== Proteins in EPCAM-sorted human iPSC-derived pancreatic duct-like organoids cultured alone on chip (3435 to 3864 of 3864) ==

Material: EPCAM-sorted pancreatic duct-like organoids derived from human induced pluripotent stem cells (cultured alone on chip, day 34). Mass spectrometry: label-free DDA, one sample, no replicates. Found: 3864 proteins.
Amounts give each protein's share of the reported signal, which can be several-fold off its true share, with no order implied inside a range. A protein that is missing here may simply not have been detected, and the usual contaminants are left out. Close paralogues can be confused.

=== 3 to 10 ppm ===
gene_name	name
ABCB10	ATP-binding cassette sub-family B member 10, mitochondrial
ABCB6	ATP-binding cassette sub-family B member 6
ADAM17	Disintegrin and metalloproteinase domain-containing protein 17
AGO2	Protein argonaute-2
ALG3	Dol-P-Man:Man(5)GlcNAc(2)-PP-Dol alpha-1,3-mannosyltransferase
APOOL	MICOS complex subunit MIC27
ATE1	Arginyl-tRNA--protein transferase 1
ATG9A	Autophagy-related protein 9A
B4GAT1	Beta-1,4-glucuronyltransferase 1
BAIAP2	BAR/IMD domain-containing adapter protein 2
BCS1L	Mitochondrial chaperone BCS1
BET1L	BET1-like protein
C3orf38	Uncharacterized protein C3orf38
CAMK2G	Calcium/calmodulin-dependent protein kinase type II subunit gamma
CAMSAP2	Calmodulin-regulated spectrin-associated protein 2
CAPN7	Calpain-7
CCDC22	Coiled-coil domain-containing protein 22
CD58	Lymphocyte function-associated antigen 3
CLGN	Calmegin
CLIP1	CAP-Gly domain-containing linker protein 1
CNOT10	CCR4-NOT transcription complex subunit 10
COG6	Conserved oligomeric Golgi complex subunit 6
COX15	Heme A synthase COX15
CRELD2	Protein disulfide isomerase CRELD2
CRYAB	Alpha-crystallin B chain
CYB5R4	Cytochrome b5 reductase 4
DEGS1	Sphingolipid delta(4)-desaturase DES1
DPH2	2-(3-amino-3-carboxypropyl)histidine synthase subunit 2
EIF2B3	Translation initiation factor eIF2B subunit gamma
ELMO2	Engulfment and cell motility protein 2
EPB41L3	Band 4.1-like protein 3
EXOC1	Exocyst complex component 1
FAM118B	Protein FAM118B
FOCAD	Focadhesin
GATB	Glutamyl-tRNA(Gln) amidotransferase subunit B, mitochondrial
GFM2	Ribosome-releasing factor 2, mitochondrial
GGA1	ADP-ribosylation factor-binding protein GGA1
GLRX5	Glutaredoxin-related protein 5, mitochondrial
GLYR1	Cytokine-like nuclear factor N-PAC
GNB1L	Guanine nucleotide-binding protein subunit beta-like protein 1
HELLS	Lymphoid-specific helicase
HEMK2	Methyltransferase HEMK2
HERC1	Probable E3 ubiquitin-protein ligase HERC1
HGH1	Protein HGH1 homolog
HSBP1	Heat shock factor-binding protein 1
IFIT5	Interferon-induced protein with tetratricopeptide repeats 5
IFITM3	Interferon-induced transmembrane protein 3
INTS11	Integrator complex subunit 11
ITGA5	Integrin alpha-5
KIF11	Kinesin-like protein KIF11
LAD1	Ladinin-1
LAS1L	Ribosomal biogenesis protein LAS1L
LGALS8	Galectin-8
LIMS1	LIM and senescent cell antigen-like-containing domain protein 1
LLGL1	Lethal(2) giant larvae protein homolog 1
LRRC8D	Volume-regulated anion channel subunit LRRC8D
LSM1	U6 snRNA-associated Sm-like protein LSm1
MAD2L1	Mitotic spindle assembly checkpoint protein MAD2A
MAGT1	Dolichyl-diphosphooligosaccharide--protein glycosyltransferase subunit MAGT1
MDN1	Midasin
MED1	Mediator of RNA polymerase II transcription subunit 1
METAP1	Methionine aminopeptidase 1
MRPL28	Large ribosomal subunit protein bL28m
MRPL30	Large ribosomal subunit protein uL30m
MRPL58	Large ribosomal subunit protein mL62
MRPS7	Small ribosomal subunit protein uS7m
MT1X	Metallothionein-1X
NCAPD3	Condensin-2 complex subunit D3
NIFK	MKI67 FHA domain-interacting nucleolar phosphoprotein
NLE1	Notchless protein homolog 1
NME7	Nucleoside diphosphate kinase homolog 7
NOC2L	Nucleolar complex protein 2 homolog
NR2F2	COUP transcription factor 2
NT5C3A	Cytosolic 5'-nucleotidase 3A
NUP88	Nuclear pore complex protein Nup88
OSBPL2	Oxysterol-binding protein-related protein 2
P3H2	Prolyl 3-hydroxylase 2
PAK4	Serine/threonine-protein kinase PAK 4
PBRM1	Protein polybromo-1
PEX3	Peroxisomal biogenesis factor 3
POLD2	DNA polymerase delta subunit 2
PPP6R2	Serine/threonine-protein phosphatase 6 regulatory subunit 2
QSOX1	Sulfhydryl oxidase 1
RAB12	Ras-related protein Rab-12
RAB4B	Ras-related protein Rab-4B
RBMY1F	RNA-binding motif protein, Y chromosome, family 1 member F/J
RPL26L1	Ribosomal protein uL24-like
RPUSD2	Pseudouridylate synthase RPUSD2
SDF2L1	Stromal cell-derived factor 2-like protein 1
SERPINA12	Serpin A12
SLCO2A1	Solute carrier organic anion transporter family member 2A1
SMARCD1	SWI/SNF-related matrix-associated actin-dependent regulator of chromatin subfamily D member 1
SMC1A	Structural maintenance of chromosomes protein 1A
SMPD4	Sphingomyelin phosphodiesterase 4
SNF8	Vacuolar-sorting protein SNF8
SNX17	Sorting nexin-17
STAG2	Cohesin subunit SA-2
SUPT6H	Transcription elongation factor SPT6
TGFBI	Transforming growth factor-beta-induced protein ig-h3
TMEM120A	Transmembrane protein 120A
TMEM70	Transmembrane protein 70, mitochondrial
TMPO	Lamina-associated polypeptide 2, isoform alpha
TRMT1	tRNA (guanine(26)-N(2))-dimethyltransferase
TRNT1	CCA tRNA nucleotidyltransferase 1, mitochondrial
TTC4	Tetratricopeptide repeat protein 4
TXNL4B	Thioredoxin-like protein 4B
TXNRD2	Thioredoxin reductase 2, mitochondrial
UBE2L6	Ubiquitin/ISG15-conjugating enzyme E2 L6
UCK2	Uridine-cytidine kinase 2
USP39	Ubiquitin carboxyl-terminal hydrolase 39
VIPAS39	Spermatogenesis-defective protein 39 homolog
VPS35L	VPS35 endosomal protein-sorting factor-like
WASHC2C	WASH complex subunit 2C
WDR11	WD repeat-containing protein 11
YRDC	Threonylcarbamoyl-AMP synthase
ZCCHC8	Zinc finger CCHC domain-containing protein 8
ZNG1C	Zinc-regulated GTPase metalloprotein activator 1C

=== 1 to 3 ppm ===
gene_name	protein_name
AGPAT3	1-acyl-sn-glycerol-3-phosphate acyltransferase gamma
AGT	Angiotensinogen
ALG5	Dolichyl-phosphate beta-glucosyltransferase
ANAPC1	Anaphase-promoting complex subunit 1
ANO6	Anoctamin-6
ARHGEF10	Rho guanine nucleotide exchange factor 10
ARHGEF18	Rho guanine nucleotide exchange factor 18
ARMC6	Armadillo repeat-containing protein 6
ARR3	Arrestin-C
ASCC2	Activating signal cointegrator 1 complex subunit 2
ASF1B	Histone chaperone ASF1B
ATAD2	ATPase family AAA domain-containing protein 2
ATP11C	Phospholipid-transporting ATPase IG
ATPAF1	ATP synthase mitochondrial F1 complex assembly factor 1
AURKB	Aurora kinase B
BCKDK	Branched-chain alpha-ketoacid dehydrogenase kinase
BIRC2	Baculoviral IAP repeat-containing protein 2
BMS1	Ribosome biogenesis protein BMS1 homolog
BOLA2	BolA-like protein 2
BSDC1	BSD domain-containing protein 1
BTAF1	TATA-binding protein-associated factor 172
CALCOCO2	Calcium-binding and coiled-coil domain-containing protein 2
CAMK1	Calcium/calmodulin-dependent protein kinase type 1
CBR3	Carbonyl reductase [NADPH] 3
CC2D1B	Coiled-coil and C2 domain-containing protein 1B
CCDC25	Coiled-coil domain-containing protein 25
CDC123	Translation initiation factor eIF2 assembly protein
CDC16	Cell division cycle protein 16 homolog
CDC73	Parafibromin
CENPK	Centromere protein K
CENPX	Centromere protein X
CHCHD4	Mitochondrial intermembrane space import and assembly protein 40
CHD1L	Chromodomain-helicase-DNA-binding protein 1-like
CHLSN	Protein cholesin
CHRAC1	Chromatin accessibility complex protein 1
CIAO2B	Cytosolic iron-sulfur assembly component 2B
CMSS1	Protein CMSS1
COMMD5	COMM domain-containing protein 5
COPS7A	COP9 signalosome complex subunit 7a
COQ9	Ubiquinone biosynthesis protein COQ9, mitochondrial
CORO1A	Coronin-1A
CRYZL1	Quinone oxidoreductase-like protein 1
CSTF3	Cleavage stimulation factor subunit 3
CUTC	Copper homeostasis protein cutC homolog
CYBRD1	Plasma membrane ascorbate-dependent reductase CYBRD1
CYHR1	Cysteine and histidine-rich protein 1
DAB2	Disabled homolog 2
DBT	Lipoamide acyltransferase component of branched-chain alpha-keto acid dehydrogenase complex, mitochondrial
DDHD2	Triacylglycerol hydrolase DDHD2
DDX28	Probable ATP-dependent RNA helicase DDX28
DDX49	Probable ATP-dependent RNA helicase DDX49
DDX50	ATP-dependent RNA helicase DDX50
DDX56	Probable ATP-dependent RNA helicase DDX56
DHRS2	Dehydrogenase/reductase SDR family member 2, mitochondrial
DHX29	ATP-dependent RNA helicase DHX29
DIAPH3	Protein diaphanous homolog 3
DNAJB6	DnaJ homolog subfamily B member 6
DNAJC7	DnaJ homolog subfamily C member 7
DOP1B	Protein DOP1B
DUS2	tRNA-dihydrouridine(20) synthase [NAD(P)+]-like
EBNA1BP2	Probable rRNA-processing protein EBP2
ECT2	Protein ECT2
EED	Polycomb protein EED
ELOVL5	Very long chain fatty acid elongase 5
ELP3	Elongator complex protein 3
ELP6	Elongator complex protein 6
EMC7	Endoplasmic reticulum membrane protein complex subunit 7
ERI1	3'-5' exoribonuclease 1
ERI3	ERI1 exoribonuclease 3
EXOG	Nuclease EXOG, mitochondrial
EXOSC5	Exosome complex component RRP46
FADS3	Fatty acid desaturase 3
FAM120B	Constitutive coactivator of peroxisome proliferator-activated receptor gamma
FAR1	Fatty acyl-CoA reductase 1
FASTKD5	FAST kinase domain-containing protein 5, mitochondrial
FBXL18	F-box/LRR-repeat protein 18
FDX1	Adrenodoxin, mitochondrial
FGD4	FYVE, RhoGEF and PH domain-containing protein 4
FHL2	Four and a half LIM domains protein 2
FHOD1	FH1/FH2 domain-containing protein 1
FIBP	Acidic fibroblast growth factor intracellular-binding protein
FKBP14	Peptidyl-prolyl cis-trans isomerase FKBP14
FKBP15	FK506-binding protein 15
FNBP1	Formin-binding protein 1
FTSJ1	tRNA (cytidine(32)/guanosine(34)-2'-O)-methyltransferase
FXR2	RNA-binding protein FXR2
GEMIN2	Gem-associated protein 2
GLIPR2	Golgi-associated plant pathogenesis-related protein 1
GNB4	Guanine nucleotide-binding protein subunit beta-4
GNL2	Nucleolar GTP-binding protein 2
GPAT4	Glycerol-3-phosphate acyltransferase 4
GRPEL2	GrpE protein homolog 2, mitochondrial
GSDMD	Gasdermin-D
GSK3B	Glycogen synthase kinase-3 beta
GTF2E1	General transcription factor IIE subunit 1
GTPBP10	GTP-binding protein 10
HAUS4	HAUS augmin-like complex subunit 4
HAX1	HCLS1-associated protein X-1
HBS1L	HBS1-like protein
HRAS	GTPase HRas
ICAM1	Intercellular adhesion molecule 1
IKBIP	Inhibitor of nuclear factor kappa-B kinase-interacting protein
INTS14	Integrator complex subunit 14
INTS4	Integrator complex subunit 4
INTS5	Integrator complex subunit 5
INTS9	Integrator complex subunit 9
ITCH	E3 ubiquitin-protein ligase Itchy homolog
ITGA7	Integrin alpha-7
JPT1	Jupiter microtubule associated homolog 1
KIF13A	Kinesin-like protein KIF13A
KIF2A	Kinesin-like protein KIF2A
KIF2C	Kinesin-like protein KIF2C
KNTC1	Kinetochore-associated protein 1
LARP7	La-related protein 7
LEMD3	Inner nuclear membrane protein Man1
LIG1	DNA ligase 1
LIG3	DNA ligase 3
LRCH3	DISP complex protein LRCH3
LRRC20	Leucine-rich repeat-containing protein 20
LRRC58	Leucine-rich repeat-containing protein 58
LRRFIP2	Leucine-rich repeat flightless-interacting protein 2
LTN1	E3 ubiquitin-protein ligase listerin
LYAR	Cell growth-regulating nucleolar protein
LYN	Tyrosine-protein kinase Lyn
LYRM4	LYR motif-containing protein 4
MAD1L1	Mitotic spindle assembly checkpoint protein MAD1
MAP2K4	Dual specificity mitogen-activated protein kinase kinase 4
MAP3K2	Mitogen-activated protein kinase kinase kinase 2
MAPDA	N6-Methyl-AMP deaminase
MAPK8	Mitogen-activated protein kinase 8
MECP2	Methyl-CpG-binding protein 2
MEP1A	Meprin A subunit alpha
METTL1	tRNA (guanine-N(7)-)-methyltransferase
METTL16	RNA N(6)-adenosine-methyltransferase METTL16
METTL3	N(6)-adenosine-methyltransferase catalytic subunit METTL3
MKLN1	Muskelin
MPDZ	Multiple PDZ domain protein
MPHOSPH10	U3 small nucleolar ribonucleoprotein protein MPP10
MPRIP	Myosin phosphatase Rho-interacting protein
MRPL10	Large ribosomal subunit protein uL10m
MRPL11	Large ribosomal subunit protein uL11m
MTA1	Metastasis-associated protein MTA1
MTCH1	Mitochondrial carrier homolog 1
NAA10	N-alpha-acetyltransferase 10
NAA35	N-alpha-acetyltransferase 35, NatC auxiliary subunit
NACC1	Nucleus accumbens-associated protein 1
NECTIN3	Nectin-3
NEFM	Neurofilament medium polypeptide
NEXN	Nexilin
NFIC	Nuclear factor 1 C-type
NGDN	Neuroguidin
NISCH	Nischarin
NMI	N-myc-interactor
NMNAT1	Nicotinamide/nicotinic acid mononucleotide adenylyltransferase 1
NOL3	Nucleolar protein 3
NOP14	Nucleolar protein 14
NR2C2AP	Nuclear receptor 2C2-associated protein
NR3C1	Glucocorticoid receptor
NSA2	Ribosome biogenesis protein NSA2 homolog
NUDCD3	NudC domain-containing protein 3
NUMB	Protein numb homolog
NUP50	Nuclear pore complex protein Nup50
OARD1	ADP-ribose glycohydrolase OARD1
OBI1	ORC ubiquitin ligase 1
OBSL1	Obscurin-like protein 1
OCRL	Inositol polyphosphate 5-phosphatase OCRL
OGFOD2	2-oxoglutarate and iron-dependent oxygenase domain-containing protein 2
OPLAH	5-oxoprolinase
ORC2	Origin recognition complex subunit 2
PAF1	RNA polymerase II-associated factor 1 homolog
PARP10	Protein mono-ADP-ribosyltransferase PARP10
PAWR	PRKC apoptosis WT1 regulator protein
PCYT1A	Choline-phosphate cytidylyltransferase A
PDCL	Phosducin-like protein
PDE1C	Dual specificity calcium/calmodulin-dependent 3',5'-cyclic nucleotide phosphodiesterase 1C
PDE6D	Retinal rod rhodopsin-sensitive cGMP 3',5'-cyclic phosphodiesterase subunit delta
PDF	Peptide deformylase, mitochondrial
PDPK1	3-phosphoinositide-dependent protein kinase 1
PEX13	Peroxisomal membrane protein PEX13
PHKB	Phosphorylase b kinase regulatory subunit beta
PIH1D1	PIH1 domain-containing protein 1
PIK3C2A	Phosphatidylinositol 4-phosphate 3-kinase C2 domain-containing subunit alpha
PIK3C3	Phosphatidylinositol 3-kinase catalytic subunit type 3
PIK3CB	Phosphatidylinositol 4,5-bisphosphate 3-kinase catalytic subunit beta isoform
PKN2	Serine/threonine-protein kinase N2
PLRG1	Pleiotropic regulator 1
PLSCR3	Phospholipid scramblase 3
PLXNA1	Plexin-A1
PML	Protein PML
PNMA1	Paraneoplastic antigen Ma1
POGLUT1	Protein O-glucosyltransferase 1
POLA2	DNA polymerase alpha subunit B
POLR2D	DNA-directed RNA polymerase II subunit RPB4
POMGNT2	Protein O-linked-mannose beta-1,4-N-acetylglucosaminyltransferase 2
POMK	Protein O-mannose kinase
PPFIA1	Liprin-alpha-1
PPFIBP1	Liprin-beta-1
PPIL2	RING-type E3 ubiquitin-protein ligase PPIL2
PPP1R13L	RelA-associated inhibitor
PPP1R8	Nuclear inhibitor of protein phosphatase 1
PPP1R9B	Neurabin-2
PPP2R3A	Serine/threonine-protein phosphatase 2A regulatory subunit B'' subunit alpha
PPP4R3B	Serine/threonine-protein phosphatase 4 regulatory subunit 3B
PRP4K	Serine/threonine-protein kinase PRP4 homolog
PRPF38A	Pre-mRNA-splicing factor 38A
PTBP2	Polypyrimidine tract-binding protein 2
PTDSS1	Phosphatidylserine synthase 1
PTPN12	Tyrosine-protein phosphatase non-receptor type 12
PUS3	tRNA pseudouridine(38/39) synthase
PUS7	Pseudouridylate synthase 7 homolog
PXMP2	Peroxisomal membrane protein 2
RBM6	RNA-binding protein 6
RBPJ	Recombining binding protein suppressor of hairless
RLBP1	Retinaldehyde-binding protein 1
RNF25	E3 ubiquitin-protein ligase RNF25
RPA3	Replication protein A 14 kDa subunit
RPAP3	RNA polymerase II-associated protein 3
RPF1	Ribosome production factor 1
RPL7L1	Ribosomal protein uL30-like
RPP40	Ribonuclease P protein subunit p40
RTF2	Replication termination factor 2
RUFY2	RUN and FYVE domain-containing protein 2
SCFD2	Sec1 family domain-containing protein 2
SEC11C	Signal peptidase complex catalytic subunit SEC11C
SEPTIN8	Septin-8
SH3KBP1	SH3 domain-containing kinase-binding protein 1
SHKBP1	SH3KBP1-binding protein 1
SLC35F6	Solute carrier family 35 member F6
SMARCD2	SWI/SNF-related matrix-associated actin-dependent regulator of chromatin subfamily D member 2
SMCHD1	Structural maintenance of chromosomes flexible hinge domain-containing protein 1
SNRNP40	U5 small nuclear ribonucleoprotein 40 kDa protein
SPAG1	Sperm-associated antigen 1
SRPK1	SRSF protein kinase 1
SRPK2	SRSF protein kinase 2
SSU72	RNA polymerase II subunit A C-terminal domain phosphatase SSU72
STK39	STE20/SPS1-related proline-alanine-rich protein kinase
STRN4	Striatin-4
SYNE2	Nesprin-2
TAF7	Transcription initiation factor TFIID subunit 7
TAPBP	Tapasin
TASOR	Protein TASOR
TBC1D2	TBC1 domain family member 2A
TBCEL	Tubulin-specific chaperone cofactor E-like protein
TCEAL3	Transcription elongation factor A protein-like 3
TCP11L1	T-complex protein 11-like protein 1
TIMM13	Mitochondrial import inner membrane translocase subunit Tim13
TIMM8B	Mitochondrial import inner membrane translocase subunit Tim8 B
TMEM14C	Transmembrane protein 14C
TMF1	TATA element modulatory factor
TNS3	Tensin-3
TOP2A	DNA topoisomerase 2-alpha
TRAPPC11	Trafficking protein particle complex subunit 11
TRAPPC9	Trafficking protein particle complex subunit 9
TRIP10	Cdc42-interacting protein 4
TRIP6	Thyroid receptor-interacting protein 6
TTI2	TELO2-interacting protein 2
TTK	Dual specificity protein kinase TTK
TUBB1	Tubulin beta-1 chain
TUBGCP3	Gamma-tubulin complex component 3
TUBGCP4	Gamma-tubulin complex component 4
TUT1	Speckle targeted PIP5K1A-regulated poly(A) polymerase
TXNDC15	Thioredoxin domain-containing protein 15
TXNDC9	Thioredoxin domain-containing protein 9
UBE2A	Ubiquitin-conjugating enzyme E2 A
UBE2E2	Ubiquitin-conjugating enzyme E2 E2
UBE2J1	Ubiquitin-conjugating enzyme E2 J1
UBFD1	Ubiquitin domain-containing protein UBFD1
UBR1	E3 ubiquitin-protein ligase UBR1
URM1	Ubiquitin-related modifier 1
USP33	Ubiquitin carboxyl-terminal hydrolase 33
VIRMA	Protein virilizer homolog
VPS26C	Vacuolar protein sorting-associated protein 26C
VPS52	Vacuolar protein sorting-associated protein 52 homolog
WAC	WW domain-containing adapter protein with coiled-coil
WAPL	Wings apart-like protein homolog
WASHC4	WASH complex subunit 4
WASHC5	WASH complex subunit 5
WDR75	WD repeat-containing protein 75
YTHDC2	3'-5' RNA helicase YTHDC2
YTHDF2	YTH domain-containing family protein 2
ZC3H14	Zinc finger CCCH domain-containing protein 14
ZNF384	Zinc finger protein 384
ZNF638	Zinc finger protein 638
ZNF787	Zinc finger protein 787
ZWILCH	Protein zwilch homolog
ZWINT	Outer kinetochore KNL1 complex subunit ZWINT

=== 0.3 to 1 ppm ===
gene_name	description
AKAP8	A-kinase anchor protein 8
ANKRD44	Serine/threonine-protein phosphatase 6 regulatory ankyrin repeat subunit B
CASP2	Caspase-2
CPT1A	Carnitine O-palmitoyltransferase 1, liver isoform
DDX24	ATP-dependent RNA helicase DDX24
DSN1	Kinetochore-associated protein DSN1 homolog
EOGT	EGF domain-specific O-linked N-acetylglucosamine transferase
EP400	E1A-binding protein p400
IL18	Interleukin-18
L3HYPDH	Trans-3-hydroxy-L-proline dehydratase
MED16	Mediator of RNA polymerase II transcription subunit 16
MTMR2	Phosphatidylinositol-3,5-bisphosphate 3-phosphatase MTMR2
NOL6	Nucleolar protein 6
PKP4	Plakophilin-4
PPAN	Suppressor of SWI4 1 homolog
REPIN1	DNA-binding protein REPIN1
SAMD4B	Protein Smaug homolog 2
SCAF11	Protein SCAF11
SPAG7	Sperm-associated antigen 7
STRBP	Spermatid perinuclear RNA-binding protein
TARS2	Threonine--tRNA ligase, mitochondrial
UACA	Uveal autoantigen with coiled-coil domains and ankyrin repeats
UCKL1	Uridine-cytidine kinase-like 1
VPS50	Syndetin
ZMYND8	MYND-type zinc finger-containing chromatin reader ZMYND8
ZNFX1	NFX1-type zinc finger-containing protein 1
ZYG11B	Protein zyg-11 homolog B